**Mitochondrial outer membrane protein SLC25A46 (Slc25a46) in Rattus norvegicus**

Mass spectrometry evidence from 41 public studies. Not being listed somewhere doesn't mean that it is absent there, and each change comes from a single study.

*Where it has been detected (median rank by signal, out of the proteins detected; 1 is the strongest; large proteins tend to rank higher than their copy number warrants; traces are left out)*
lateral septum [rank 870 of 3800 (1 study)]
spinal cord [rank 1600 of 6200 (3 studies, 1400 to 1700)]
heart [rank 1500 of 4300 (6 studies, 1100 to 2100)]
frontal cortex [rank 1800 of 5800 (2 studies, 1100 to 2400)]
medial amygdala [rank 1700 of 4500 (1 study)]
hippocampus [rank 1800 of 4800 (7 studies, 1500 to 2400)]
heart ventricle [rank 1300 of 2100 (1 study)]
left atrium [rank 2200 of 5600 (1 study)]
left ventricle [rank 2100 of 5400 (1 study)]
cerebellum molecular layer [rank 2100 of 5100 (1 study)]
medial prefrontal cortex [rank 2000 of 4500 (1 study)]
right atrium [rank 2200 of 5700 (1 study)]
neocortex [rank 1700 of 3300 (1 study)]
brain [rank 1700 of 3300 (6 studies, 910 to 2300)]
right ventricle [rank 2200 of 5300 (1 study)]
neurointermediate lobe of pituitary [rank 2900 of 7400 (2 studies, 2900 to 3000)]
cerebellar white matter [rank 2500 of 4900 (1 study)]
heart left ventricle [rank 2200 of 3600 (2 studies, 2000 to 2300)]
cultured neuronal cells [rank 2900 of 6300 (1 study)]
kidney [rank 3300 of 7600 (2 studies, 2400 to 4300)]
INS-1 832/13 cells [rank 2200 of 3200 (1 study)]
liver [rank 2700 of 4600 (3 studies, 1700 to 3700)]
nucleus accumbens [rank 3200 of 5900 (2 studies, 1500 to 4800)]
kidney tubules [rank 3500 of 5900 (1 study)]
INS-1E cells [rank 4900 of 10000 (1 study)]
glomerulus [rank 3900 of 6200 (1 study)]
NR8383 cells [rank 3900 of 6000 (1 study)]

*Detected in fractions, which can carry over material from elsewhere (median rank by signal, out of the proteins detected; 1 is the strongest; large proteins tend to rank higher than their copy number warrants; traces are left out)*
prefrontal cortex, synaptosomes [rank 510 of 1800 (1 study)]
frontal cortex, synaptosomes [rank 2000 of 6700 (1 study)]
INS-1E cells, membranes [rank 2500 of 9300 (1 study)]

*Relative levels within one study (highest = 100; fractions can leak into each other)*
fractions of INS-1E cells: membranes 100, nucleus 51, whole 37

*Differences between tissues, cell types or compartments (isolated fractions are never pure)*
membrane fraction vs total lysate, in Rattus norvegicus INS-1E cells: 2.2-fold higher (n=3)
liver vs brain, in Rattus norvegicus: 4.2-fold lower (n=8, technical repeats)